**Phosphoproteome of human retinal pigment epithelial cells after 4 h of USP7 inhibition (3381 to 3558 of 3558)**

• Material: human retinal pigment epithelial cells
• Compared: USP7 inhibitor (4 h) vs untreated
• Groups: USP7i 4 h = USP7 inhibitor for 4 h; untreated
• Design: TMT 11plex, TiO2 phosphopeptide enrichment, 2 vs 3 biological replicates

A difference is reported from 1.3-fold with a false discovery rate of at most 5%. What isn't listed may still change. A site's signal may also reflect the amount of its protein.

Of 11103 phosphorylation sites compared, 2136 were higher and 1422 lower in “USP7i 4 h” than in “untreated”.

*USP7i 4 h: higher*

| gene | residue | accession | protein | fold change | consistent replicates | q |
| --- | --- | --- | --- | --- | --- | --- |
| PTDSS2 | S24 | Q9BVG9 | Phosphatidylserine synthase 2 | 1.4× | 2/2 | 0.04 |
| CEP170 | S1280 | Q5SW79 | Centrosomal protein of 170 kDa | 1.4× | 2/2 | 0.03 |
| MICALL1 | S578 | Q8N3F8 | MICAL-like protein 1 | 1.4× | 2/2 | 0.01 |
| STK4/STK3 | T177 | Q13043 | Serine/threonine-protein kinase 4 | 1.4× | 2/2 | 0.02 |
| SEPTIN7 | S423 | Q16181 | Septin-7 | 1.4× | 2/2 | 0.03 |
| SPEN | T1258 | Q96T58 | Msx2-interacting protein | 1.4× | 2/2 | 0.05 |
| SF3B2 | S343 | Q13435 | Splicing factor 3B subunit 2 | 1.4× | 2/2 | 0.01 |
| MRC2 | S1458 | Q9UBG0 | C-type mannose receptor 2 | 1.4× | 2/2 | 0.02 |
| EIF4B | S498 | P23588 | Eukaryotic translation initiation factor 4B | 1.4× | 2/2 | 0.01 |
| CDC42EP3 | S89 | Q9UKI2 | Cdc42 effector protein 3 | 1.4× | 2/2 | 0.02 |
| MAP4 | T521 | P27816 | Microtubule-associated protein 4 | 1.4× | 2/2 | 0.03 |
| MICALL2 | S649 | Q8IY33 | MICAL-like protein 2 | 1.4× | 2/2 | 0.03 |
| TLN1 | T144 | Q9Y490 | Talin-1 | 1.4× | 2/2 | 0.03 |
| PLEC | S4406 | Q15149 | Plectin | 1.4× | 2/2 | 0.04 |
| PTMA | S9 | P06454 | Prothymosin alpha | 1.4× | 2/2 | 0.04 |
| SLC19A1 | S5 | P41440 | Reduced folate transporter | 1.4× | 2/2 | 0.04 |
| TRIO | S2417 | O75962 | Triple functional domain protein | 1.4× | 2/2 | 0.03 |
| MCMBP | T160 | Q9BTE3 | Mini-chromosome maintenance complex-binding protein | 1.4× | 2/2 | 0.03 |
| SFT2D1 | S9 | Q8WV19 | Vesicle transport protein SFT2A | 1.4× | 2/2 | 0.05 |
| CTTN | S447 | Q14247 | Src substrate cortactin | 1.4× | 2/2 | 0.02 |
| NUMA1 | S1840 | Q14980 | Nuclear mitotic apparatus protein 1 | 1.4× | 2/2 | 0.04 |
| ATP2B1 | S1155 | P20020 | Plasma membrane calcium-transporting ATPase 1 | 1.4× | 2/2 | 0.02 |
| DCBLD2 | S600 | Q96PD2 | Discoidin, CUB and LCCL domain-containing protein 2 | 1.4× | 2/2 | 0.02 |
| SPAG1 | S423 | Q07617 | Sperm-associated antigen 1 | 1.4× | 2/2 | 0.04 |
| MKRN2 | S115 | Q9H000 | E3 ubiquitin-protein ligase makorin-2 | 1.4× | 2/2 | 0.02 |
| RPS13 | S12 | P62277 | Small ribosomal subunit protein uS15 | 1.4× | 2/2 | 0.04 |
| SQSTM1 | T269 | Q13501 | Sequestosome-1 | 1.4× | 2/2 | 0.007 |
| WASHC2A/WASHC2C | S728 | Q641Q2 | WASH complex subunit 2A | 1.4× | 2/2 | 0.02 |
| MCC | S294 | P23508 | Colorectal mutant cancer protein | 1.4× | 2/2 | 0.01 |
| RELCH | S180 | Q9P260 | RAB11-binding protein RELCH | 1.4× | 2/2 | 0.02 |
| NRP1 | S921 | O14786 | Neuropilin-1 | 1.4× | 2/2 | 0.04 |
| IER5 | S105 | Q5VY09 | Immediate early response gene 5 protein | 1.4× | 2/2 | 0.05 |
| SSRP1 | S659 | Q08945 | FACT complex subunit SSRP1 | 1.4× | 2/2 | 0.05 |
| WFS1 | S236 | O76024 | Wolframin | 1.4× | 2/2 | 0.04 |
| TNS3 | S762 | Q68CZ2 | Tensin-3 | 1.4× | 2/2 | 0.01 |
| MICAL3 | S1310 | Q7RTP6 | [F-actin]-monooxygenase MICAL3 | 1.4× | 2/2 | 0.02 |
| ZCCHC8 | S500 | Q6NZY4 | Zinc finger CCHC domain-containing protein 8 | 1.4× | 2/2 | 0.05 |
| TNS2 | S931 | Q63HR2 | Tensin-2 | 1.4× | 2/2 | 0.04 |
| TMOD3 | S25 | Q9NYL9 | Tropomodulin-3 | 1.4× | 2/2 | 0.02 |
| WDR62 | S1144 | O43379 | WD repeat-containing protein 62 | 1.4× | 2/2 | 0.01 |
| SLC33A1 | S22 | O00400 | Acetyl-coenzyme A transporter 1 | 1.4× | 2/2 | 0.01 |
| NELFE | S251 | P18615 | Negative elongation factor E | 1.4× | 2/2 | 0.03 |
| GIGYF1 | S24 and/or S28 | O75420 | GRB10-interacting GYF protein 1 | 1.4× | 2/2 | 0.03 |
| ZMYM4 | S162 | Q5VZL5 | Zinc finger MYM-type protein 4 | 1.4× | 2/2 | 0.03 |
| HNRNPUL2 | T165 | Q1KMD3 | Heterogeneous nuclear ribonucleoprotein U-like protein 2 | 1.4× | 2/2 | 0.01 |
| CCNY | S25 | Q8ND76 | Cyclin-Y | 1.4× | 2/2 | 0.01 |
| SIPA1L3 | S1364 | O60292 | Signal-induced proliferation-associated 1-like protein 3 | 1.3× | 2/2 | 0.03 |
| CALU | Y47 | O43852 | Calumenin | 1.3× | 2/2 | 0.03 |
| FMNL1 | S624 | O95466 | Formin-like protein 1 | 1.3× | 2/2 | 0.01 |
| PARVA | S28 | Q9NVD7 | Alpha-parvin | 1.3× | 2/2 | 0.04 |
| NUP188 | S1709 | Q5SRE5 | Nucleoporin NUP188 | 1.3× | 2/2 | 0.01 |
| MAP7D1 | S280 | Q3KQU3 | MAP7 domain-containing protein 1 | 1.3× | 2/2 | 0.01 |
| EPB41L3 | S762 | Q9Y2J2 | Band 4.1-like protein 3 | 1.3× | 2/2 | 0.02 |
| FLNA | S2158 | P21333 | Filamin-A | 1.3× | 2/2 | 0.02 |
| FASN | S1411 | P49327 | Fatty acid synthase | 1.3× | 2/2 | 0.02 |
| YME1L1 | S220 | Q96TA2 | ATP-dependent zinc metalloprotease YME1L1 | 1.3× | 2/2 | 0.05 |
| NGDN | S214 | Q8NEJ9 | Neuroguidin | 1.3× | 2/2 | 0.05 |
| TOMM34 | S45 | Q15785 | Mitochondrial import receptor subunit TOM34 | 1.3× | 2/2 | 0.02 |
| DNMT1 | S141 | P26358 | DNA (cytosine-5)-methyltransferase 1 | 1.3× | 2/2 | 0.03 |
| CALD1 | T788 | Q05682 | Caldesmon | 1.3× | 2/2 | 0.02 |
| PLEC | S720 | Q15149 | Plectin | 1.3× | 2/2 | 0.02 |
| NOSIP | S107 | Q9Y314 | Nitric oxide synthase-interacting protein | 1.3× | 2/2 | 0.03 |
| C2orf49 | S193 | Q9BVC5 | Ashwin | 1.3× | 2/2 | 0.03 |
| DOCK7 | S1403 | Q96N67 | Dedicator of cytokinesis protein 7 | 1.3× | 2/2 | 0.03 |
| TSC2 | S1452 | P49815 | Tuberin | 1.3× | 2/2 | 0.04 |
| TMEM131 | S1155 | Q92545 | Transmembrane protein 131 | 1.3× | 2/2 | 0.04 |
| NUMA1 | S1856 | Q14980 | Nuclear mitotic apparatus protein 1 | 1.3× | 2/2 | 0.03 |
| NHERF2 | S43 | Q15599 | Na(+)/H(+) exchange regulatory cofactor NHE-RF2 | 1.3× | 2/2 | 0.04 |
| ARHGAP12 | S103 | Q8IWW6 | Rho GTPase-activating protein 12 | 1.3× | 2/2 | 0.01 |
| AAK1 | S678 | Q2M2I8 | AP2-associated protein kinase 1 | 1.3× | 2/2 | 0.03 |
| AKAP11 | S1240 | Q9UKA4 | A-kinase anchor protein 11 | 1.3× | 2/2 | 0.02 |
| ACTB/ACTG1/ACTA1/… | T324 | P60709 | Actin, cytoplasmic 1 | 1.3× | 2/2 | 0.03 |
| PALM2AKAP2 | T630 | Q9Y2D5 | PALM2-AKAP2 fusion protein | 1.3× | 2/2 | 0.02 |
| DLC1 | S566 | Q96QB1 | Rho GTPase-activating protein 7 | 1.3× | 2/2 | 0.03 |
| SLC16A7 | S448 | O60669 | Monocarboxylate transporter 2 | 1.3× | 2/2 | 0.03 |
| PLEKHM1 | S482 | Q9Y4G2 | Pleckstrin homology domain-containing family M member 1 | 1.3× | 2/2 | 0.03 |
| ARAP1 | S229 | Q96P48 | Arf-GAP with Rho-GAP domain, ANK repeat and PH domain-containing protein 1 | 1.3× | 2/2 | 0.009 |
| BAZ1A | S1417 | Q9NRL2 | Bromodomain adjacent to zinc finger domain protein 1A | 1.3× | 2/2 | 0.02 |
| MAP1B | S1154 | P46821 | Microtubule-associated protein 1B | 1.3× | 2/2 | 0.02 |
| TNKS1BP1 | S435 | Q9C0C2 | 182 kDa tankyrase-1-binding protein | 1.3× | 2/2 | 0.01 |
| ANLN | S688 | Q9NQW6 | Anillin | 1.3× | 2/2 | 0.03 |
| AHNAK2 | S466 | Q8IVF2 | Protein AHNAK2 | 1.3× | 2/2 | 0.02 |
| TJP1 | S212 | Q07157 | Tight junction protein 1 | 1.3× | 2/2 | 0.03 |
| COPA | S173 | P53621 | Coatomer subunit alpha | 1.3× | 2/2 | 0.01 |
| TMX1 | S270 | Q9H3N1 | Thioredoxin-related transmembrane protein 1 | 1.3× | 2/2 | 0.03 |
| MTCL1 | S1679 | Q9Y4B5 | Microtubule cross-linking factor 1 | 1.3× | 2/2 | 0.02 |
| TNKS1BP1 | S836 | Q9C0C2 | 182 kDa tankyrase-1-binding protein | 1.3× | 2/2 | 0.01 |
| TANK | S208 | Q92844 | TRAF family member-associated NF-kappa-B activator | 1.3× | 2/2 | 0.03 |
| TAX1BP3 | S61 | O14907 | Tax1-binding protein 3 | 1.3× | 2/2 | 0.03 |
| LRSAM1 | S11 | Q6UWE0 | E3 ubiquitin-protein ligase LRSAM1 | 1.3× | 2/2 | 0.05 |
| SSR3 | S11 | Q9UNL2 | Translocon-associated protein subunit gamma | 1.3× | 2/2 | 0.04 |
| CHLSN | S23 | Q9BRJ6 | Protein cholesin | 1.3× | 2/2 | 0.03 |
| ATP1A1 | S16 | P05023 | Sodium/potassium-transporting ATPase subunit alpha-1 | 1.3× | 2/2 | 0.04 |
| PAPOLG | S650 | Q9BWT3 | Poly(A) polymerase gamma | 1.3× | 2/2 | 0.02 |
| CBLB | S521 | Q13191 | E3 ubiquitin-protein ligase CBL-B | 1.3× | 2/2 | 0.04 |
| CEP170 | S881 | Q5SW79 | Centrosomal protein of 170 kDa | 1.3× | 2/2 | 0.02 |
| ASAP2 | S712 | O43150 | Arf-GAP with SH3 domain, ANK repeat and PH domain-containing protein 2 | 1.3× | 2/2 | 0.02 |
| ESYT1 | S1034 | Q9BSJ8 | Extended synaptotagmin-1 | 1.3× | 2/2 | 0.04 |
| EHMT1 | S1004 | Q9H9B1 | Histone-lysine N-methyltransferase EHMT1 | 1.3× | 2/2 | 0.05 |
| TP53BP1 | S1618 | Q12888 | TP53-binding protein 1 | 1.3× | 2/2 | 0.04 |
| EIF4ENIF1 | S144 | Q9NRA8 | Eukaryotic translation initiation factor 4E transporter | 1.3× | 2/2 | 0.03 |
| SLC4A2 | S144 | P04920 | Anion exchange protein 2 | 1.3× | 2/2 | 0.02 |
| FASN | T976 | P49327 | Fatty acid synthase | 1.3× | 2/2 | 0.01 |
| HAUS6 | S805 | Q7Z4H7 | HAUS augmin-like complex subunit 6 | 1.3× | 2/2 | 0.03 |
| MACF1 | S1378 | Q9UPN3 | Microtubule-actin cross-linking factor 1, isoforms 1/2/3/4/5 | 1.3× | 2/2 | 0.03 |
| RBM5 | S621 | P52756 | RNA-binding protein 5 | 1.3× | 2/2 | 0.01 |
| ZNF318 | S1420 | Q5VUA4 | Zinc finger protein 318 | 1.3× | 2/2 | 0.03 |
| AMMECR1L | S74 | Q6DCA0 | AMMECR1-like protein | 1.3× | 2/2 | 0.04 |
| ABLIM1 | S540 | O14639 | Actin-binding LIM protein 1 | 1.3× | 2/2 | 0.05 |
| RELCH | S182 | Q9P260 | RAB11-binding protein RELCH | 1.3× | 2/2 | 0.03 |
| RAD54L2 | T1260 | Q9Y4B4 | Helicase ARIP4 | 1.3× | 2/2 | 0.03 |
| PHLDB1 | S638 | Q86UU1 | Pleckstrin homology-like domain family B member 1 | 1.3× | 2/2 | 0.04 |
| WDR44 | S162 | Q5JSH3 | WD repeat-containing protein 44 | 1.3× | 2/2 | 0.02 |
| SAE1 | S12 | Q9UBE0 | SUMO-activating enzyme subunit 1 | 1.3× | 2/2 | 0.03 |
| ATXN2 | S466 | Q99700 | Ataxin-2 | 1.3× | 2/2 | 0.02 |
| AFF4 | S706 | Q9UHB7 | AF4/FMR2 family member 4 | 1.3× | 2/2 | 0.02 |
| VIM | S56 | P08670 | Vimentin | 1.3× | 2/2 | 0.01 |
| RAB11FIP5 | S283 | Q9BXF6 | Rab11 family-interacting protein 5 | 1.3× | 2/2 | 0.02 |
| CCT2 | S260 | P78371 | T-complex protein 1 subunit beta | 1.3× | 2/2 | 0.04 |
| SRRM1 | S655 | Q8IYB3 | Serine/arginine repetitive matrix protein 1 | 1.3× | 2/2 | 0.009 |
| GIPC1 | S225 | O14908 | PDZ domain-containing protein GIPC1 | 1.3× | 2/2 | 0.04 |
| CEP170B | S711 | Q9Y4F5 | Centrosomal protein of 170 kDa protein B | 1.3× | 2/2 | 0.01 |
| DHX9 | S449 | Q08211 | ATP-dependent RNA helicase A | 1.3× | 2/2 | 0.04 |
| MEF2D | S121 | Q14814 | Myocyte-specific enhancer factor 2D | 1.3× | 2/2 | 0.03 |
| MFSD6 | S644 | Q6ZSS7 | Major facilitator superfamily domain-containing protein 6 | 1.3× | 2/2 | 0.03 |
| DOCK5 | S1756 | Q9H7D0 | Dedicator of cytokinesis protein 5 | 1.3× | 2/2 | 0.02 |
| CEP170B | T1181 | Q9Y4F5 | Centrosomal protein of 170 kDa protein B | 1.3× | 2/2 | 0.04 |
| MATR3 | S206 | P43243 | Matrin-3 | 1.3× | 2/2 | 0.05 |
| KRT8 | S258 | P05787 | Keratin, type II cytoskeletal 8 | 1.3× | 2/2 | 0.04 |
| PNN | S68 | Q9H307 | Pinin | 1.3× | 2/2 | 0.03 |
| RBM5 | S37 | P52756 | RNA-binding protein 5 | 1.3× | 2/2 | 0.03 |
| NPM1 | S243 | P06748 | Nucleophosmin | 1.3× | 2/2 | 0.03 |
| AFF4 | S703 | Q9UHB7 | AF4/FMR2 family member 4 | 1.3× | 2/2 | 0.02 |
| FRYL | S2272 | O94915 | Protein furry homolog-like | 1.3× | 2/2 | 0.04 |
| MFAP1 | S94 | P55081 | Microfibrillar-associated protein 1 | 1.3× | 2/2 | 0.05 |
| MLPH | S552 | Q9BV36 | Melanophilin | 1.3× | 2/2 | 0.02 |
| KRT8/KRT75 | S274 | P05787 | Keratin, type II cytoskeletal 8 | 1.3× | 2/2 | 0.02 |
| SLC35B2 | S427 | Q8TB61 | Adenosine 3'-phospho 5'-phosphosulfate transporter 1 | 1.3× | 2/2 | 0.01 |
| SCRIB | S853 | Q14160 | Protein scribble homolog | 1.3× | 2/2 | 0.02 |
| FAM171A1 | S525 | Q5VUB5 | Protein FAM171A1 | 1.3× | 2/2 | 0.02 |
| SLC12A4 | S967 | Q9UP95 | Solute carrier family 12 member 4 | 1.3× | 2/2 | 0.02 |
| SEC16A | S2073 | O15027 | Protein transport protein Sec16A | 1.3× | 2/2 | 0.04 |
| ATXN2L | S306 | Q8WWM7 | Ataxin-2-like protein | 1.3× | 2/2 | 0.02 |
| MAP1B | S1258 | P46821 | Microtubule-associated protein 1B | 1.3× | 2/2 | 0.05 |
| TTC28 | S2108 | Q96AY4 | Tetratricopeptide repeat protein 28 | 1.3× | 2/2 | 0.04 |
| CENPF | S1868 | P49454 | Centromere protein F | 1.3× | 2/2 | 0.04 |
| TMEM115 | S306 | Q12893 | Transmembrane protein 115 | 1.3× | 2/2 | 0.05 |
| RABEP1 | S410 | Q15276 | Rab GTPase-binding effector protein 1 | 1.3× | 2/2 | 0.02 |
| CEP170 | S472 | Q5SW79 | Centrosomal protein of 170 kDa | 1.3× | 2/2 | 0.05 |
| TMEM230 | S24 | Q96A57 | Transmembrane protein 230 | 1.3× | 2/2 | 0.02 |
| PLEKHA5 | T857 | Q9HAU0 | Pleckstrin homology domain-containing family A member 5 | 1.3× | 2/2 | 0.04 |
| ITPR1 | S1598 | Q14643 | Inositol 1,4,5-trisphosphate-gated calcium channel ITPR1 | 1.3× | 2/2 | 0.01 |
| AKAP11 | T1244 | Q9UKA4 | A-kinase anchor protein 11 | 1.3× | 2/2 | 0.02 |
| SLC1A5 | S539 | Q15758 | Neutral amino acid transporter B(0) | 1.3× | 2/2 | 0.02 |
| CTTN | S405 | Q14247 | Src substrate cortactin | 1.3× | 2/2 | 0.02 |
| AKAP11 | S422 | Q9UKA4 | A-kinase anchor protein 11 | 1.3× | 2/2 | 0.03 |
| MSL3 | S400 | Q8N5Y2 | MSL complex subunit 3 | 1.3× | 2/2 | 0.03 |
| VAPA | S164 | Q9P0L0 | Vesicle-associated membrane protein-associated protein A | 1.3× | 2/2 | 0.02 |
| BAG3 | S274 | O95817 | BAG family molecular chaperone regulator 3 | 1.3× | 2/2 | 0.01 |
| SCAMP3 | S76 | O14828 | Secretory carrier-associated membrane protein 3 | 1.3× | 2/2 | 0.01 |
| MTMR6 | S561 | Q9Y217 | Phosphatidylinositol-3,5-bisphosphate 3-phosphatase MTMR6 | 1.3× | 2/2 | 0.02 |
| WDR44 | S344 | Q5JSH3 | WD repeat-containing protein 44 | 1.3× | 2/2 | 0.03 |
| MAP1A | S1818 | P78559 | Microtubule-associated protein 1A | 1.3× | 2/2 | 0.02 |
| MRE11 | S649 | P49959 | Double-strand break repair protein MRE11 | 1.3× | 2/2 | 0.02 |
| SBF1 | S1229 | O95248 | Myotubularin-related protein 5 | 1.3× | 2/2 | 0.02 |
| RPRD2 | S614 | Q5VT52 | Regulation of nuclear pre-mRNA domain-containing protein 2 | 1.3× | 2/2 | 0.05 |
| AKAP11 | S1611 | Q9UKA4 | A-kinase anchor protein 11 | 1.3× | 2/2 | 0.04 |
| HEBP2 | T22 | Q9Y5Z4 | Heme-binding protein 2 | 1.3× | 2/2 | 0.03 |
| LMNA | S636 | P02545 | Prelamin-A/C | 1.3× | 2/2 | 0.01 |
| SIK1 | S575 | P57059 | Serine/threonine-protein kinase SIK1 | 1.3× | 2/2 | 0.02 |
| MYO9A | S1299 | B2RTY4 | Unconventional myosin-IXa | 1.3× | 2/2 | 0.04 |
| TPR | S379 | P12270 | Nucleoprotein TPR | 1.3× | 2/2 | 0.04 |
| MTCL1 | S1523 | Q9Y4B5 | Microtubule cross-linking factor 1 | 1.3× | 2/2 | 0.03 |
| USP5 | S785 | P45974 | Ubiquitin carboxyl-terminal hydrolase 5 | 1.3× | 2/2 | 0.02 |
| RAB3GAP2 | S450 | Q9H2M9 | Rab3 GTPase-activating protein non-catalytic subunit | 1.3× | 2/2 | 0.03 |
| VIM | S49 | P08670 | Vimentin | 1.3× | 2/2 | 0.01 |
| CSNK1A1 | T321 | P48729 | Casein kinase I isoform alpha | 1.3× | 2/2 | 0.04 |
| TMPO | S424 | P42166 | Lamina-associated polypeptide 2, isoform alpha | 1.3× | 2/2 | 0.04 |